== Col15a1 (Collagen alpha-1(XV) chain) in Mus musculus ==

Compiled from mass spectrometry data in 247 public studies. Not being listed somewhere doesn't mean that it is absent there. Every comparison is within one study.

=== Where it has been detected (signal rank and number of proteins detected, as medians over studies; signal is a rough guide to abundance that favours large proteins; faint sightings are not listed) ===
• gonadal adipose tissue	no. 110 of 6400 (1 study)
• aortic root	no. 81 of 2400 (1 study)
• sciatic nerve	no. 150 of 5500 (6 studies, 57 to 250)
• peripheral nerve	no. 130 of 2900 (1 study)
• subcutaneous white adipose tissue	no. 200 of 6100 (3 studies, 190 to 460)
• visceral adipose tissue	no. 240 of 6300 (2 studies, 82 to 390)
• superior mesenteric artery	no. 150 of 2400 (1 study)
• thoracic aorta	no. 200 of 4400 (2 studies, 150 to 250)
• epididymal white adipose tissue	no. 260 of 4800 (5 studies, 80 to 860)
• aorta	no. 210 of 2800 (6 studies, 120 to 390)
• aortic arch	no. 180 of 1700 (3 studies, 140 to 240)
• blood myeloid cells	no. 340 of 6000 (1 study)
• dorsal root ganglion	no. 460 of 7900 (3 studies, 440 to 1600)
• adipose tissue	no. 480 of 6500 (1 study)
• subcutaneous adipose tissue	no. 490 of 6200 (2 studies, 400 to 580)
• mammary xenograft tumor (Homo sapiens with Mus musculus)	no. 580 of 8100 (1 study)
• diaphragm	no. 540 of 6100 (1 study)
• nucleus pulposus	no. 470 of 4300 (1 study)
• right ventricle	no. 590 of 4800 (4 studies, 430 to 2600)
• stomach	no. 780 of 7700 (3 studies, 680 to 880)
• small intestine	no. 710 of 6000 (2 studies, 390 to 1000)
• glomerulus	no. 760 of 6100 (3 studies, 570 to 1200)
• heart infarct border zone	no. 530 of 2900 (1 study)
• gastrocnemius muscle	no. 550 of 3100 (6 studies, 440 to 800)
• soleus muscle	no. 530 of 2700 (9 studies, middle half 380 to 700)
• left ventricle	no. 710 of 4700 (6 studies, 420 to 3000)
• heart	no. 640 of 3400 (33 studies, middle half 520 to 830)
• triceps brachii muscle	no. 540 of 2000 (1 study)
• small mesenteric artery	no. 420 of 1100 (1 study)
• left atrium	no. 920 of 5300 (2 studies, 410 to 1400)
• right atrium	no. 940 of 5500 (2 studies, 420 to 1500)
• urine	no. 320 of 620 (4 studies, 100 to 440)
• pancreas	no. 1100 of 7400 (2 studies, 1000 to 1200)
• ascites	no. 500 of 1500 (2 studies, 360 to 650)
• tibialis anterior muscle	no. 590 of 2000 (3 studies, 410 to 600)
• extensor digitorum longus muscle	no. 780 of 3400 (2 studies, 600 to 960)
• intestinal smooth muscle	no. 420 of 960 (1 study)
• heart left ventricle	no. 730 of 2900 (7 studies, 550 to 2300)
• proximal colon	no. 1100 of 5900 (1 study)
• neuroblastoma tumor	no. 1300 of 8200 (2 studies, 1100 to 1500)
• distal colon	no. 1100 of 6000 (1 study)
• skeletal muscle	no. 850 of 3300 (15 studies, middle half 640 to 1200)
• ileum	no. 1200 of 6100 (1 study)
• large intestine	no. 1300 of 7300 (1 study)
• submandibular gland	no. 940 of 3900 (1 study)
• tendon	no. 830 of 3000 (2 studies, 570 to 1100)
• intestine	no. 1300 of 6000 (4 studies, 1100 to 2800)
• muscle	no. 990 of 3500 (2 studies, 630 to 1300)
• brown adipose tissue	no. 1000 of 3800 (12 studies, middle half 800 to 1300)
• cardiomyocytes	no. 1300 of 5500 (1 study)
• thymus	no. 1600 of 7900 (2 studies, 1200 to 2000)
• skin fibroblasts	no. 1300 of 5400 (1 study)
• paw skin	no. 1500 of 6900 (2 studies, 1400 to 1600)
• skin	no. 950 of 2600 (4 studies, 800 to 1100)
• colon (Mus musculus with Citrobacter rodentium)	no. 1300 of 4700 (1 study)
• sublingual gland	no. 1200 of 3900 (1 study)
• lymph node fibroblastic reticular cells	no. 1000 of 2800 (1 study)
• flexor digitorum brevis muscle	no. 810 of 1700 (1 study)
• ovary	no. 1700 of 6900 (2 studies, 1300 to 2000)
• forepaw	no. 1200 of 3500 (1 study)
• spinal cord	no. 1500 of 5400 (2 studies, 1300 to 1700)
• intestinal crypt (Paneth cell-enriched)	no. 650 of 1000 (1 study)
• back skin dermis	no. 940 of 1900 (1 study)
• middle cerebral artery	no. 720 of 1100 (1 study)
• colon	no. 1300 of 3400 (11 studies, middle half 1100 to 1500)
• cerebrospinal fluid	no. 970 of 1900 (4 studies, 710 to 1200)
• muscle-tendon junction	no. 1400 of 3400 (1 study)
• jejunum	no. 1700 of 5400 (3 studies, 920 to 2000)
• cecum	no. 1500 of 4200 (1 study)
• ear dermis	no. 1100 of 2000 (1 study)
• back skin	no. 1500 of 3600 (1 study)
• quadriceps muscle	no. 1400 of 3100 (3 studies, 920 to 1700)
• kidney	no. 1900 of 5200 (21 studies, middle half 1400 to 2300)
• gonadal white adipocytes	no. 2400 of 7600 (1 study)
• prostate	no. 1500 of 3100 (2 studies, 1400 to 1600)
• lung tumor	no. 1900 of 5000 (2 studies, 1800 to 2100)
• pericytes	no. 2000 of 5000 (1 study)
• cerebral microvessels	no. 1400 of 2300 (1 study)
• fibroblasts	no. 2600 of 7900 (1 study)
• lung	no. 2400 of 7000 (9 studies, middle half 2200 to 3000)
• granulosa cells	no. 1800 of 3200 (1 study)
• rectus femoris muscle	no. 1700 of 2700 (1 study)
• spleen	no. 3300 of 8100 (5 studies, 2200 to 4900)
• liver	no. 3100 of 6500 (11 studies, middle half 2600 to 4600)
• bone marrow	no. 2700 of 4900 (2 studies, 330 to 5100)
• cardiac outflow tract	no. 3300 of 6200 (1 study)
• circle of Willis	no. 2700 of 4000 (1 study)
• testis	no. 4000 of 8400 (3 studies, 2800 to 4900)
• brain	no. 3800 of 7500 (5 studies, 2400 to 5500)
• calvarial osteoblasts	no. 3100 of 4800 (1 study)
• somites	no. 4000 of 7500 (1 study)
• embryo head	no. 4300 of 7400 (1 study)
• primary myoblasts	no. 4000 of 6000 (1 study)
• cerebellum	no. 4200 of 6300 (2 studies, 3800 to 4600)
• anterior presomitic mesoderm	no. 4700 of 7500 (1 study)
• bone marrow-derived macrophages	no. 4900 of 7100 (2 studies, 4300 to 5500)
• pluripotent stem cells	no. 4900 of 7000 (1 study)
• glomeruli	no. 5800 of 9700 (1 study)

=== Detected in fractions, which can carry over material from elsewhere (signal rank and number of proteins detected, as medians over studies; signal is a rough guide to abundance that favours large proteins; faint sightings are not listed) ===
• prostate dorsolateral lobe, extracellular matrix	no. 95 of 1200 (1 study)
• Engelbreth-Holm-Swarm sarcoma, extracellular matrix	no. 120 of 1600 (1 study)
• MC3T3-E1 osteoblasts, extracellular vesicles	no. 100 of 650 (1 study)
• tail tendon, soluble fraction	no. 260 of 2600 (1 study)
• skeletal muscle, insoluble fraction	no. 230 of 1800 (1 study)
• Matrigel, extracellular matrix	no. 120 of 460 (1 study)
• kidney, nuclear extract	no. 580 of 7200 (1 study)
• gonadal white adipocytes, culture medium	no. 600 of 6900 (1 study)
• pancreas, extracellular matrix-enriched fraction	no. 310 of 1200 (1 study)
• tail tendon, high salt/SDS extract	no. 330 of 1100 (1 study)
• brown adipocytes, mitochondria	no. 600 of 3200 (1 study)
• heart, decellularized extracellular matrix	no. 600 of 2600 (1 study)
• heart left ventricle, soluble fraction	no. 930 of 3800 (1 study)
• gastrocnemius muscle, soluble fraction	no. 1100 of 4300 (1 study)
• heart, membranes	no. 1300 of 4900 (1 study)
• lung, nuclear extract	no. 1700 of 7400 (1 study)

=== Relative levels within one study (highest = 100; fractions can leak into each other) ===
• left atrium 100, right atrium 80, right ventricle 28, left ventricle 20
• kidney 100, liver 42, brain 31
• gonadal adipose tissue 100, subcutaneous white adipose tissue 61, heart 45, skeletal muscle 27, down to bone marrow 2
• sciatic nerve 100, dorsal root ganglion 28, paw skin 6, dorsal spinal cord 2

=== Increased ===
• obese vs lean mice, ultracentrifugation-isolated AdEVs — adipocyte-derived extracellular vesicles from epididymal white adipose tissue of male C57BL/6J mice, isolated by ultracentrifugation — 2.4× (n=4)
• smooth muscle Srf knockout vs Cre-negative control — whole aorta of Srf-floxed mice treated with tamoxifen — 1.8× (n=6)
• angiotensin II infusion vs no angiotensin II, in control mice — whole aorta of Srf-floxed mice treated with tamoxifen — 2× (n=6)
• Emc3 knockout vs floxed control — brown adipose tissue of mice — 1.7× (n=3)
• pexidartinib (PLX3397) microglia depletion vs untreated control — cerebrospinal fluid of 3-month-old C57BL/6J mice — 1.6× (n=9)
• treated vs untreated — distal colon of mice — 1.6× (n=8)
• Dmxl1 and Dmxl2 double knockout vs control sgRNA — conditioned Opti-MEM medium (secretome) of doxycycline-induced Cas9 mouse embryonic fibroblasts — quantified only in Dmxl1/2 DKO (n=5)
• Elp3 knockout vs control, both DMSO — mouse EPP2 pancreatic cancer cells with doxycycline-induced Cas9 — 4.9× (n=5)
• Ctu1 knockout vs control, both with 50 nM rapamycin — mouse EPP2 pancreatic cancer cells with doxycycline-induced Cas9 — 3.4× (n=5)
• Elp3 knockout vs control, both with 50 nM rapamycin — mouse EPP2 pancreatic cancer cells with doxycycline-induced Cas9 — 6.9× (n=5)
• 50 nM rapamycin (40 h) vs DMSO in Ctu1 knockout cells — mouse EPP2 pancreatic cancer cells with doxycycline-induced Cas9 — 3.7× (n=5)
• 50 nM rapamycin (40 h) vs DMSO in Elp3 knockout cells — mouse EPP2 pancreatic cancer cells with doxycycline-induced Cas9 — 3.2× (n=5)
• microgravity vs artificial 1 g, both during spaceflight — femoral diaphysis of C57BL/6J mice flown on the International Space Station — 2.5× (n=5)
• AAV wild-type Rbm20 vs PBS, in wild-type mice — hearts of mice — 1.5× (n=4)
• Rbm20-R636Q homozygous (DCM) vs wild type, both given PBS — hearts of mice — 1.4× (n=4)
• high-fat diet-induced obesity vs chow-fed control — inguinal white adipose tissue of adult male C57BL/6J mice — 2.9× (n=5)
• unilateral ureteral obstruction vs sham operation — kidney of adult mice — 5.4× (n=5)
• Pkd1nl/nl vs wild type — extracted fraction of kidneys from mice — 7.4× (n=4)
• liver-specific Uox knockout vs control — kidney of mice with hepatocyte-specific Uox deletion and control mice — 1.9× (n=6)
• CCl4 vs olive oil control — liver of male C57BL/6 mice — 3.2× (n=3)
• hepatocyte Tsc1 knockout with RagA GTP vs wild type — livers of adult female mice after 24 h fasting — 3× (n=4)
• fast food-mimicking diet vs low-fat diet, both at 22 °C for 24 weeks — liver of adult male mice — 3.7× (n=6)
• bleomycin vs saline, in Vcan heterozygous mice — lung tissue of mice — 7.7× (n=3)
• bleomycin (21 days) vs PBS, in wild type — lung of adult C57BL/6J mice — 1.6× (n=3)
• human aromatase overexpression (AROM+) vs wild type — testis of 11-month-old male mice — quantified only in AROM+ (n=3)
• proximal tubule megalin deletion vs Cre-negative control, before cardiac arrest and CPR — 24 h urine collections from adult LRP2(fl/fl);apoE-Cre mice — 4.2× (n=2)

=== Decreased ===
• 12 weeks high-fat diet vs chow diet, in wild type — brown adipose tissue of mice — 2× (n=4)
• DSS colitis day 10 vs healthy — decellularized extracellular matrix of colon from mice — 2.4× (n=5)
• 8 weeks high-fat diet vs 8 weeks regular chow — epididymal visceral white adipose tissue of mice — 3.8× (n=5)
• 4 weeks high-fat diet then 4 weeks chow vs 8 weeks regular chow — epididymal visceral white adipose tissue of mice — 4.7× (n=5)
• medium from Atg7 knockout adipocytes vs medium from wild type adipocytes, both on high-fat diet — medium conditioned for 24 h by gonadal white adipose tissue adipocytes from high-fat-diet-fed mice — 2.2× (n=4)
• wild-type Citrobacter rodentium infection vs uninfected — intestinal epithelial cells isolated from the colon of mice — 2× (n=2)
• 4 weeks vs 1 week of age — kidney of C57BL/6J mice — 1.9× (n=10)
• NPLC0393 vs no NPLC0393, both with CCl4 — liver of male C57BL/6 mice — 1.8× (n=3)
• IgE, IL-4 and IL-33 vs untreated — cultured primary mouse mast cells — 1.6× (n=4)
• imiquimod with vehicle gel vs vehicle gel only — back skin of adult mice — 1.8× (n=6)
• cold (5 °C) vs thermoneutral (30 °C), 3 weeks — subcutaneous white adipose tissue of male C57BL/6J mice — 1.8× (n=5)

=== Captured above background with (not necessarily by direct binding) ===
• anti-Yap IP vs IgG control IP — hearts of adult mice — 2.1× (n=8)

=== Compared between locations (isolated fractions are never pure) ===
• brain capillary fraction vs whole brain lysate — Mus musculus — 5.5× higher (n=4)
• dorsal spinal cord vs dorsal root ganglia — Mus musculus — 14× lower (n=6)
• kidney vs brain — Mus musculus — 3.2× higher (n=2)
• kidney vs liver, ZT10 — Mus musculus nuclear extract — 12× higher (n=3)
• left atrium vs left ventricle — heart tissue of mice — 5× higher (n=3)
• liver vs brain — Mus musculus — 1.4× higher (n=2)
• lung vs liver, ZT10 — Mus musculus nuclear extract — 10× higher (n=3)
• right atrium vs right ventricle — heart tissue of mice — 2.9× higher (n=3)
• epithelial cell-enriched fraction vs whole jejunum tissue — Mus musculus — 3.4× lower (n=9)

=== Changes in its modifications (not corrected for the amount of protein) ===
• S416 O-GalNAc glycosylation (O35206): Galnt3 knockout vs wild type — submandibular gland of six-month-old male mice — 1.3× higher (n=2)
• S508 O-GalNAc glycosylation (O35206): Galnt3 knockout vs wild type — submandibular gland of six-month-old male mice — 1.4× higher (n=2)
• S615 phosphorylation (O35206): MEK inhibitor vs DMSO — mouse Ba/F3 pro-B cells expressing JAK2 V617F — 2.1× lower (n=4)
• S615 phosphorylation (O35206): Ybx1 shRNA knockdown vs non-targeting shRNA — mouse Ba/F3 pro-B cells expressing JAK2 V617F — 1.5× lower (n=4)
• S746 phosphorylation (O35206): JAK2 V617F vs wild-type JAK2, both untreated — mouse Ba/F3 pro-B cells expressing JAK2 — 2.5× higher (n=4)
• T417 O-GalNAc glycosylation (O35206): Galnt3 knockout vs wild type — submandibular gland of six-month-old male mice — 1.4× higher (n=2)
• T428 O-GalNAc glycosylation (O35206): Galnt3 knockout vs wild type — submandibular gland of six-month-old male mice — 1.4× higher (n=2)
• T440 O-GalNAc glycosylation (O35206): Galnt3 knockout vs wild type — submandibular gland of six-month-old male mice — 1.5× higher (n=2)
• T469 O-GalNAc glycosylation (O35206): Galnt3 knockout vs wild type — submandibular gland of six-month-old female mice — 1.4× higher (n=2)
• T469 O-GalNAc glycosylation (O35206): Galnt3 knockout vs wild type — submandibular gland of six-month-old male mice — 1.6× higher (n=2)